**TG 20:0_36:3**

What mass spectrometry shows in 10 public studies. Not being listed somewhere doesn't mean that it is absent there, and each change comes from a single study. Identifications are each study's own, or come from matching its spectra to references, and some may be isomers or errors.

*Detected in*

- blood plasma (Homo sapiens) | 3 studies
- blood serum (Homo sapiens) | 1 study
- umbilical cord blood plasma (Homo sapiens) | 1 study
- MCF-7 cells (Homo sapiens) | 1 study
- T-47D cells (Homo sapiens) | 1 study
- A549 cells (Homo sapiens) | 1 study
- liver (Mus musculus) | 1 study
- white adipose tissue (Myotis lucifugus) | 1 study

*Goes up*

- bone marrow-derived macrophages from male C57BL/6J mice; TLR3 ligand (48 h) vs no ligand, both preloaded with acetylated LDL: 3.7× (n=4)
- bone marrow-derived macrophages from male C57BL/6J mice; TLR4 ligand (48 h) vs no ligand, both preloaded with acetylated LDL: 3.3× (n=4)
- bone marrow-derived macrophages from male C57BL/6J mice; TLR7 ligand (48 h) vs no ligand, both preloaded with acetylated LDL: 2.9× (n=4)
- human MCF-7 breast cancer cells; giredestrant (1 nM, 7 days) vs DMSO: 2.7× (n=4)
- human MCF-7 breast cancer cells; palbociclib (200 nM, 7 days) vs DMSO: 2.5× (n=4)
- human MCF-7 breast cancer cells; giredestrant plus palbociclib (7 days) vs DMSO: 9.6× (n=4)